== RTT102 (Regulator of Ty1 transposition protein 102), Saccharomyces cerevisiae ==

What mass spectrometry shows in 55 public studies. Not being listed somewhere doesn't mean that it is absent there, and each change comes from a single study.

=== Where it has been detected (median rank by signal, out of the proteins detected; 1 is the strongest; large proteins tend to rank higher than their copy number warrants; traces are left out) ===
- cultured cells: #1500 of 3500 (48 studies, middle half 1200 to 2100)
- colonies: #1300 of 2500 (1 study)
- meiotic cells: #1700 of 2600 (1 study)

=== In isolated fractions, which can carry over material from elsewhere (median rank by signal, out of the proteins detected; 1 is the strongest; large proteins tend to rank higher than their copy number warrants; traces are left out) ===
- cultured cells, chromatin: #730 of 4300 (2 studies, 390 to 1100)
- cultured cells, nucleus: #760 of 3300 (1 study)
- cultured cells, mitochondria: #1100 of 4100 (1 study)

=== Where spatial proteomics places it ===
- nucleus: yeast cells

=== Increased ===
- Saccharomyces cerevisiae P1 strain colonies grown 4 days on GMA medium | psr1 psr2 double deletion vs wild type | 1.5-fold (n=3)

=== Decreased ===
- chromatin fraction of alpha-factor G1-arrested Saccharomyces cerevisiae cells | Zeocin vs untreated, in wild-type cells | 2.9-fold (n=3)
- Saccharomyces cerevisiae cells | 42 °C for 60 min vs 25 °C, wild type | 2.5-fold (n=3)
- Saccharomyces cerevisiae cells | Hsf1 depletion with Msn2/Msn4 deletion vs wild type, at 37 °C for 60 min | 1.9-fold (n=3)
- Saccharomyces cerevisiae anchor-away strain cells | 42 °C for 30 min vs 25 °C, control strain | 1.7-fold (n=3)
- Saccharomyces cerevisiae anchor-away strain cells | 42 °C for 30 min vs 25 °C, Hsf1-depleted Msn2/4-deleted cells | 1.8-fold (n=3)

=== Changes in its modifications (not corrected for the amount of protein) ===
- S14 phosphorylation (P53330): Saccharomyces cerevisiae wild-type cells grown in synthetic dextrose complete medium | nitrogen starvation vs exponential growth, wild type | 1.5-fold lower (n=6)